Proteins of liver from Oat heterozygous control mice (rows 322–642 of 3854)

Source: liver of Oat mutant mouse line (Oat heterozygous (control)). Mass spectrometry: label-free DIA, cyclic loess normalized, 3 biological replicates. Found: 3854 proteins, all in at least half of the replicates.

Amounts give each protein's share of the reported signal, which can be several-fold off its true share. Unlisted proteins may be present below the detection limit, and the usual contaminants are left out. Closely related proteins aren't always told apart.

Glutamate--cysteine ligase catalytic subunit (Gclc): 590 ppm; Peroxisomal trans-2-enoyl-CoA reductase (Pecr): 590 ppm; Aspartate--tRNA ligase, cytoplasmic (Dars1): 590 ppm; 3-alpha-hydroxysteroid dehydrogenase type 1 (Akr1c14): 580 ppm; Epoxide hydrolase 1 (Ephx1): 570 ppm; T-complex protein 1 subunit beta (Cct2): 570 ppm; Farnesyl pyrophosphate synthase (Fdps): 570 ppm; Cytochrome P450 2A12 (Cyp2a12): 560 ppm; Threonine--tRNA ligase 1, cytoplasmic (Tars1): 560 ppm; Serine hydroxymethyltransferase, cytosolic (Shmt1): 560 ppm; Cell cycle and apoptosis regulator protein 2 (Ccar2): 550 ppm; Ferritin light chain 1 (Ftl1): 550 ppm; Small ribosomal subunit protein uS8 (Rps15a): 540 ppm; Cytochrome b5 type B (Cyb5b): 540 ppm; 3-hydroxyisobutyrate dehydrogenase, mitochondrial (Hibadh): 540 ppm; Aspartate dehydrogenase domain-containing protein (Aspdh): 540 ppm; Cytochrome c oxidase subunit 5B, mitochondrial (Cox5b): 530 ppm; Cytoplasmic dynein 1 heavy chain 1 (Dync1h1): 530 ppm; 1,4-alpha-glucan-branching enzyme (Gbe1): 520 ppm; Aldehyde oxidase 3 (Aox3): 520 ppm; Sepiapterin reductase (Spr): 520 ppm; Large ribosomal subunit protein P2 (Rplp2): 520 ppm; Succinate dehydrogenase [ubiquinone] iron-sulfur subunit, mitochondrial (Sdhb): 520 ppm; Tubulin alpha-4A chain (Tuba4a): 520 ppm; Glucose-6-phosphate isomerase (Gpi): 510 ppm; Peroxisomal 2,4-dienoyl-CoA reductase [(3E)-enoyl-CoA-producing] (Decr2): 510 ppm; ADP/ATP translocase 1 (Slc25a4): 510 ppm; Histone H2B type 1-F/J/L (H2bc7): 510 ppm.
Alpha-tocopherol transfer protein (Ttpa): 510 ppm; Sulfide:quinone oxidoreductase, mitochondrial (Sqor): 510 ppm; Large ribosomal subunit protein uL5 (Rpl11): 500 ppm; Heterogeneous nuclear ribonucleoprotein U (Hnrnpu): 500 ppm; 2-hydroxyacyl-CoA lyase 1 (Hacl1): 500 ppm; Elongation factor 1-delta (Eef1d): 500 ppm; UDP-glucuronosyltransferase (Ugt2b1): 490 ppm; UDP-glucuronosyltransferase 3A2 (Ugt3a2): 490 ppm; UDP-glucose 6-dehydrogenase (Ugdh): 490 ppm; Cystathionine beta-synthase (Cbs): 490 ppm; Phenazine biosynthesis-like domain-containing protein 2 (Pbld2): 490 ppm; Aldehyde dehydrogenase, cytosolic 1 (Aldh1a7): 490 ppm; Thiol S-methyltransferase TMT1B (Tmt1b): 490 ppm; Aldehyde dehydrogenase family 3 member A2 (Aldh3a2): 480 ppm; Cytochrome P450 2C70 (Cyp2c70): 480 ppm; Kynureninase (Kynu): 480 ppm; Aldo-keto reductase family 1 member D1 (Akr1d1): 480 ppm; CDGSH iron-sulfur domain-containing protein 1 (Cisd1): 480 ppm; Proline dehydrogenase 1, mitochondrial (Prodh): 480 ppm; N-acetyltaurine hydrolase (Pter): 480 ppm; Atypical kinase COQ8A, mitochondrial (Coq8a): 480 ppm; Protein NipSnap homolog 1 (Nipsnap1): 470 ppm; Lon protease homolog, mitochondrial (Lonp1): 470 ppm; Adenosine 5'-monophosphoramidase HINT1 (Hint1): 470 ppm; Catechol O-methyltransferase (Comt): 470 ppm; Peroxisomal acyl-coenzyme A oxidase 2 (Acox2): 460 ppm; Dihydrolipoyllysine-residue succinyltransferase component of 2-oxoglutarate dehydrogenase complex, mitochondrial (Dlst): 460 ppm; Mitochondrial ornithine transporter 1 (Slc25a15): 450 ppm.
Mitochondrial pyruvate carrier 2 (Mpc2): 450 ppm; Parkinson disease protein 7 homolog (Park7): 450 ppm; Large ribosomal subunit protein uL10 (Rplp0): 450 ppm; Talin-1 (Tln1): 450 ppm; Proteasome subunit alpha type-2 (Psma2): 450 ppm; 2-oxoisovalerate dehydrogenase subunit alpha, mitochondrial (Bckdha): 450 ppm; NADH dehydrogenase [ubiquinone] iron-sulfur protein 2, mitochondrial (Ndufs2): 450 ppm; Tricarboxylate transport protein, mitochondrial (Slc25a1): 450 ppm; Alpha-methylacyl-CoA racemase (Amacr): 450 ppm; T-complex protein 1 subunit gamma (Cct3): 450 ppm; Hypoxia up-regulated protein 1 (Hyou1): 450 ppm; Large ribosomal subunit protein eL22 (Rpl22): 440 ppm; Small ribosomal subunit protein eS19 (Rps19): 440 ppm; Heterogeneous nuclear ribonucleoprotein A3 (Hnrnpa3): 440 ppm; START domain-containing protein 10 (Stard10): 440 ppm; Rho GDP-dissociation inhibitor 1 (Arhgdia): 440 ppm; Methylcrotonoyl-CoA carboxylase beta chain, mitochondrial (Mccc2): 440 ppm; Dolichyl-diphosphooligosaccharide--protein glycosyltransferase subunit STT3A (Stt3a): 430 ppm; Mitochondrial carrier homolog 2 (Mtch2): 430 ppm; 3-ketoacyl-CoA thiolase B, peroxisomal (Acaa1b): 430 ppm; Peroxisomal carnitine O-octanoyltransferase (Crot): 420 ppm; Proteasome subunit alpha type-1 (Psma1): 420 ppm; von Willebrand factor A domain-containing protein 8 (Vwa8): 420 ppm; GDH/6PGL endoplasmic bifunctional protein (H6pd): 420 ppm; Prelamin-A/C (Lmna): 420 ppm; Sulfotransferase 2A8 (Sult2a8): 420 ppm; Bifunctional glutamate/proline--tRNA ligase (Eprs1): 410 ppm; Sulfotransferase 1 family member D1 (Sult1d1): 410 ppm.
Ferritin heavy chain (Fth1): 410 ppm; Beta-globin (Hbb-bs): 410 ppm; Carboxymethylenebutenolidase homolog (Cmbl): 410 ppm; Estradiol 17-beta-dehydrogenase 2 (Hsd17b2): 410 ppm; Ribosyldihydronicotinamide dehydrogenase [quinone] (Nqo2): 410 ppm; Vinculin (Vcl): 400 ppm; Glucosidase 2 subunit beta (Prkcsh): 400 ppm; Peroxisomal coenzyme A diphosphatase NUDT7 (Nudt7): 400 ppm; Glycogen debranching enzyme (Agl): 400 ppm; 3-hydroxyisobutyryl-CoA hydrolase, mitochondrial (Hibch): 400 ppm; Pyruvate dehydrogenase E1 component subunit beta, mitochondrial (Pdhb): 390 ppm; Vimentin (Vim): 390 ppm; L-xylulose reductase (Dcxr): 390 ppm; NAD(P) transhydrogenase, mitochondrial (Nnt): 390 ppm; Cathepsin D (Ctsd): 390 ppm; Sideroflexin-1 (Sfxn1): 380 ppm; Coatomer subunit alpha (Copa): 380 ppm; 14-3-3 protein zeta/delta (Ywhaz): 380 ppm; Small ribosomal subunit protein uS15 (Rps13): 380 ppm; Small ribosomal subunit protein eS25 (Rps25): 380 ppm; Methylmalonyl-CoA mutase, mitochondrial (Mmut): 380 ppm; Translocon-associated protein subunit delta (Ssr4): 380 ppm; T-complex protein 1 subunit delta (Cct4): 380 ppm; Histone H1.4 (H1-4): 380 ppm; Cytochrome P450 3A13 (Cyp3a13): 370 ppm; Hydroxyacyl-coenzyme A dehydrogenase, mitochondrial (Hadh): 370 ppm; Methyltransferase-like 7A1 (Mettl7a1): 370 ppm; Dipeptidyl peptidase 4 (Dpp4): 370 ppm.
MICOS complex subunit Mic60 (Immt): 370 ppm; Cytochrome P450 3A11 (Cyp3a11): 370 ppm; Glutathione S-transferase omega-1 (Gsto1): 370 ppm; Large ribosomal subunit protein uL22 (Rpl17): 370 ppm; Small ribosomal subunit protein uS5 (Rps2): 370 ppm; 14-3-3 protein gamma (Ywhag): 370 ppm; Cytochrome P450, family 2, subfamily c, polypeptide 69 (Cyp2c69): 360 ppm; NADH dehydrogenase [ubiquinone] iron-sulfur protein 3, mitochondrial (Ndufs3): 360 ppm; Pyruvate dehydrogenase E1 component subunit alpha, somatic form, mitochondrial (Pdha1): 360 ppm; Thioredoxin-dependent peroxide reductase, mitochondrial (Prdx3): 360 ppm; Hsc70-interacting protein (St13): 360 ppm; Interferon-inducible GTPase 1 (Iigp1): 360 ppm; Parathymosin (Ptms): 360 ppm; Clustered mitochondria protein homolog (Cluh): 360 ppm; 5-oxoprolinase (Oplah): 360 ppm; Valine--tRNA ligase (Vars1): 360 ppm; Glutathione S-transferase Mu 2 (Gstm2): 350 ppm; Fibrinogen gamma chain (Fgg): 350 ppm; Carnitine O-palmitoyltransferase 1, liver isoform (Cpt1a): 350 ppm; Acetyl-CoA carboxylase 1 (Acaca): 350 ppm; Acyl-CoA dehydrogenase family member 11 (Acad11): 350 ppm; Nascent polypeptide-associated complex subunit alpha, muscle-specific form (Naca): 350 ppm; Small ribosomal subunit protein eS4 (Rps4x): 350 ppm; Leucine-rich PPR motif-containing protein, mitochondrial (Lrpprc): 350 ppm; Nicotinate phosphoribosyltransferase (Naprt): 340 ppm; Glutathione S-transferase theta-2 (Gstt2): 340 ppm; Spectrin beta chain, non-erythrocytic 1 (Sptbn1): 340 ppm; Mitochondrial dicarboxylate carrier (Slc25a10): 340 ppm.
Low molecular weight phosphotyrosine protein phosphatase (Acp1): 340 ppm; ADP-ribosylation factor 3 (Arf3): 340 ppm; Calmodulin-1 (Calm1): 340 ppm; Ras-related protein Rab-35 (Rab35): 340 ppm; Ras-related protein Rab-7a (Rab7a): 330 ppm; GTP-binding nuclear protein Ran (Ran): 330 ppm; Cytochrome P450 2C50 (Cyp2c50): 330 ppm; NAD kinase 2, mitochondrial (Nadk2): 330 ppm; Quinone oxidoreductase (Cryz): 330 ppm; Bile salt export pump (Abcb11): 330 ppm; Aflatoxin B1 aldehyde reductase member 2 (Akr7a2): 330 ppm; 26S proteasome non-ATPase regulatory subunit 2 (Psmd2): 330 ppm; 6-phosphogluconate dehydrogenase, decarboxylating (Pgd): 330 ppm; ATP synthase F(0) complex subunit e, mitochondrial (Atp5me): 330 ppm; NADH dehydrogenase [ubiquinone] 1 alpha subcomplex subunit 13 (Ndufa13): 320 ppm; Alpha-actinin-4 (Actn4): 320 ppm; Eukaryotic translation initiation factor 5A-1 (Eif5a): 320 ppm; Dihydrolipoyllysine-residue acetyltransferase component of pyruvate dehydrogenase complex, mitochondrial (Dlat): 320 ppm; 14-3-3 protein epsilon (Ywhae): 320 ppm; T-complex protein 1 subunit eta (Cct7): 320 ppm; Proteasome subunit alpha type-7 (Psma7): 320 ppm; Actin-related protein 2 (Actr2): 320 ppm; Fibrinogen alpha chain (Fga): 320 ppm; NADH dehydrogenase [ubiquinone] 1 beta subcomplex subunit 10 (Ndufb10): 320 ppm; Peptidyl-prolyl cis-trans isomerase FKBP4 (Fkbp4): 310 ppm; T-complex protein 1 subunit epsilon (Cct5): 310 ppm; Beta-actin-like protein 2 (Actbl2): 310 ppm; UMP-CMP kinase (Cmpk1): 310 ppm.
Cysteine sulfinic acid decarboxylase (Csad): 310 ppm; Fibrinogen beta chain (Fgb): 310 ppm; Cytochrome P450 2C29 (Cyp2c29): 310 ppm; Eukaryotic initiation factor 4A-I (Eif4a1): 300 ppm; Fatty acid-binding protein 5 (Fabp5): 300 ppm; N(G),N(G)-dimethylarginine dimethylaminohydrolase 1 (Ddah1): 300 ppm; NADH dehydrogenase [ubiquinone] 1 alpha subcomplex subunit 10, mitochondrial (Ndufa10): 300 ppm; Nucleoside diphosphate kinase B (Nme2): 300 ppm; Aminopeptidase N (Anpep): 300 ppm; Enoyl-CoA hydratase domain-containing protein 3, mitochondrial (Echdc3): 300 ppm; Proteasome subunit alpha type-3 (Psma3): 300 ppm; Sulfite oxidase, mitochondrial (Suox): 300 ppm; UDP-glucuronosyltransferase (Ugt1a5): 300 ppm; L-serine dehydratase/L-threonine deaminase (Sds): 300 ppm; Dehydrogenase/reductase SDR family member 4 (Dhrs4): 300 ppm; Small ribosomal subunit protein eS10 (Rps10): 300 ppm; ATPase family AAA domain-containing protein 3A (Atad3a): 300 ppm; Glutathione S-transferase A4 (Gsta4): 300 ppm; Oxygen-dependent coproporphyrinogen-III oxidase, mitochondrial (Cpox): 300 ppm; Glycerate kinase (Glyctk): 300 ppm; Major urinary protein 2 (Mup2): 300 ppm; Plastin-3 (Pls3): 290 ppm; Cytosolic non-specific dipeptidase (Cndp2): 290 ppm; Small ribosomal subunit protein eS7 (Rps7): 290 ppm; ATP synthase peripheral stalk subunit d, mitochondrial (Atp5pd): 290 ppm; 2-oxoglutarate dehydrogenase complex component E1 (Ogdh): 290 ppm; Protein ERGIC-53 (Lman1): 290 ppm; Proteasome subunit beta type-1 (Psmb1): 290 ppm.
Leukotriene A-4 hydrolase (Lta4h): 290 ppm; Radixin (Rdx): 290 ppm; Destrin (Dstn): 290 ppm; N-acetyltransferase family 8 member 2 (Nat8f2): 290 ppm; Eukaryotic translation initiation factor 4 gamma 1 (Eif4g1): 290 ppm; Tetratricopeptide repeat protein 38 (Ttc38): 280 ppm; Large ribosomal subunit protein uL23 (Rpl23a): 280 ppm; Heterogeneous nuclear ribonucleoprotein D0 (Hnrnpd): 280 ppm; Protein transport protein Sec31A (Sec31a): 280 ppm; Filamin-B (Flnb): 280 ppm; Isobutyryl-CoA dehydrogenase, mitochondrial (Acad8): 280 ppm; NADH dehydrogenase [ubiquinone] flavoprotein 1, mitochondrial (Ndufv1): 280 ppm; Ubiquitin-conjugating enzyme E2 variant 2 (Ube2v2): 280 ppm; Translocon-associated protein subunit alpha (Ssr1): 280 ppm; Large ribosomal subunit protein eL24 (Rpl24): 280 ppm; ATPase family gene 2 protein homolog A (Afg2a): 280 ppm; Heat shock 70 kDa protein 4 (Hspa4): 270 ppm; Amine sulfotransferase (Sult3a1): 270 ppm; Electrogenic aspartate/glutamate antiporter SLC25A12, mitochondrial (Slc25a12): 270 ppm; T-complex protein 1 subunit zeta (Cct6a): 270 ppm; Plastin-2 (Lcp1): 270 ppm; Large ribosomal subunit protein uL1 (Rpl10a): 270 ppm; Coatomer subunit beta (Copb1): 270 ppm; Glutathione S-transferase Mu 3 (Gstm3): 270 ppm; Alanine--glyoxylate aminotransferase 2, mitochondrial (Agxt2): 270 ppm; Alpha-2-HS-glycoprotein (Ahsg): 270 ppm; Bile acid-CoA:amino acid N-acyltransferase (Baat): 270 ppm; Transaldolase (Taldo1): 270 ppm.
T-complex protein 1 subunit alpha (Tcp1): 270 ppm; Glycine N-acyltransferase-like protein (Gm4952): 270 ppm; 2-amino-3-ketobutyrate coenzyme A ligase, mitochondrial (Gcat): 270 ppm; Glycerol kinase (Gk): 260 ppm; Kynurenine--oxoglutarate transaminase 1 (Kyat1): 260 ppm; Transthyretin (Ttr): 260 ppm; Xanthine dehydrogenase/oxidase (Xdh): 260 ppm; Vesicular integral-membrane protein VIP36 (Lman2): 260 ppm; Acyl-CoA-binding protein (Dbi): 260 ppm; Non-selective voltage-gated ion channel VDAC2 (Vdac2): 260 ppm; Hydroxymethylglutaryl-CoA lyase, mitochondrial (Hmgcl): 260 ppm; Myosin light polypeptide 6 (Myl6): 260 ppm; 17-beta-hydroxysteroid dehydrogenase 13 (Hsd17b13): 260 ppm; Filamin-A (Flna): 260 ppm; Glutaminase liver isoform, mitochondrial (Gls2): 260 ppm; Cathepsin B (Ctsb): 260 ppm; Mitochondrial 2-oxoglutarate/malate carrier protein (Slc25a11): 260 ppm; Mitochondrial amidoxime-reducing component 1 (Mtarc1): 260 ppm; Alanine--tRNA ligase, cytoplasmic (Aars1): 250 ppm; Ribonuclease inhibitor (Rnh1): 250 ppm; Succinate dehydrogenase cytochrome b560 subunit, mitochondrial (Sdhc): 250 ppm; Estradiol 17-beta-dehydrogenase 11 (Hsd17b11): 250 ppm; Dehydrogenase/reductase SDR family member 1 (Dhrs1): 250 ppm; V-type proton ATPase catalytic subunit A (Atp6v1a): 250 ppm; Ras-related protein Rab-11B (Rab11b): 250 ppm; Heterogeneous nuclear ribonucleoprotein A/B (Hnrnpab): 250 ppm; Stress-induced-phosphoprotein 1 (Stip1): 250 ppm; Ester hydrolase C11orf54 homolog (Q91V76): 250 ppm.
Cullin-associated NEDD8-dissociated protein 1 (Cand1): 250 ppm; Complex I assembly factor ACAD9, mitochondrial (Acad9): 250 ppm; Na(+)/H(+) exchange regulatory cofactor NHE-RF1 (Nherf1): 240 ppm; Lipoamide acyltransferase component of branched-chain alpha-keto acid dehydrogenase complex, mitochondrial (Dbt): 240 ppm; Bifunctional purine biosynthesis protein ATIC (Atic): 240 ppm; Cytochrome P450 2C44 (Cyp2c23): 240 ppm; Large ribosomal subunit protein eL20 (Rpl18a): 240 ppm; UDP-glucuronosyltransferase 2B17 (Ugt2b17): 240 ppm; Tropomyosin 3, related sequence 7 (Tpm3-rs7): 240 ppm; Large ribosomal subunit protein uL2 (Rpl8): 240 ppm; Surfeit locus protein 4 (Surf4): 240 ppm; 3 beta-hydroxysteroid dehydrogenase/Delta 5-->4-isomerase type 3 (Hsd3b3): 240 ppm; Ubiquitin carboxyl-terminal hydrolase 5 (Usp5): 240 ppm; 26S proteasome non-ATPase regulatory subunit 3 (Psmd3): 240 ppm; Large ribosomal subunit protein uL18 (Rpl5): 240 ppm; Large ribosomal subunit protein uL13 (Rpl13a): 240 ppm; Cytochrome P450 (Cyp2g1): 240 ppm; Large ribosomal subunit protein uL11 (Rpl12): 240 ppm; Ras-related protein Rab-2A (Rab2a): 240 ppm; Endoplasmic reticulum aminopeptidase 1 (Erap1): 240 ppm; Proteasome subunit alpha type-6 (Psma6): 240 ppm; Elongation factor 1-beta (Eef1b): 240 ppm; Eukaryotic translation initiation factor 2 subunit 1 (Eif2s1): 240 ppm; Glyoxalase domain-containing protein 4 (Glod4): 230 ppm; Solute carrier family 2, facilitated glucose transporter member 2 (Slc2a2): 230 ppm; Acetyl-CoA carboxylase 2 (Acacb): 230 ppm; Cis-retinol/3alpha hydroxysterol short-chain dehydrogenase-like protein (Rdh16f2): 230 ppm; Eukaryotic translation initiation factor 3 subunit A (Eif3a): 230 ppm.
(3R)-3-hydroxyacyl-CoA dehydrogenase (Hsd17b8): 230 ppm; Asparagine--tRNA ligase, cytoplasmic (Nars1): 230 ppm; Poly(rC)-binding protein 1 (Pcbp1): 230 ppm; ATP-dependent RNA helicase DDX1 (Ddx1): 230 ppm; Prolow-density lipoprotein receptor-related protein 1 (Lrp1): 230 ppm; Lysine--tRNA ligase (Kars1): 230 ppm; Protein-glutamine gamma-glutamyltransferase 2 (Tgm2): 230 ppm; Galactokinase (Galk1): 230 ppm; Histone H1.2 (H1-2): 230 ppm; Cytochrome b-c1 complex subunit 9 (Uqcr10): 220 ppm; Cytochrome P450 3A41 (Cyp3a41a): 220 ppm; Actin-related protein 2/3 complex subunit 4 (Arpc4): 220 ppm; Major urinary protein 21 (Mup21): 220 ppm; Succinate-semialdehyde dehydrogenase, mitochondrial (Aldh5a1): 220 ppm; Actin-related protein 3 (Actr3): 220 ppm; Aldo-keto reductase family 1, member C19 (Akr1c19): 220 ppm; Hemopexin (Hpx): 220 ppm; Protein LYRIC (Mtdh): 220 ppm; Leucine-rich repeat-containing protein 59 (Lrrc59): 220 ppm; Carbonic anhydrase 5A, mitochondrial (Ca5a): 220 ppm; Protein canopy homolog 2 (Cnpy2): 220 ppm; Serum paraoxonase/lactonase 3 (Pon3): 220 ppm; 2-oxoisovalerate dehydrogenase subunit beta, mitochondrial (Bckdhb): 220 ppm; Isoleucine--tRNA ligase, cytoplasmic (Iars1): 210 ppm; Carbonyl reductase [NADPH] 3 (Cbr3): 210 ppm; Galectin-9 (Lgals9): 210 ppm; Sodium/potassium-transporting ATPase subunit beta-1 (Atp1b1): 210 ppm; Cytochrome P450 2B9 (Cyp2b9): 210 ppm.
Large ribosomal subunit protein uL6 (Rpl9): 210 ppm; Mitochondrial glutamate carrier 1 (Slc25a22): 210 ppm; 3-oxoacyl-[acyl-carrier-protein] reductase (Cbr4): 210 ppm; Glutamate--cysteine ligase regulatory subunit (Gclm): 210 ppm; Aminoacylase-1 (Acy1): 210 ppm; Prostaglandin reductase-3 (Ptgr3): 210 ppm; Ras-related protein Rab-14 (Rab14): 210 ppm; Sarcoplasmic/endoplasmic reticulum calcium ATPase 2 (Atp2a2): 210 ppm; Glutamyl aminopeptidase (Enpep): 210 ppm; Eukaryotic translation initiation factor 3 subunit B (Eif3b): 210 ppm; Annexin A4 (Anxa4): 210 ppm; Small ribosomal subunit protein uS17 (Rps11): 210 ppm; Heme-binding protein 1 (Hebp1): 210 ppm.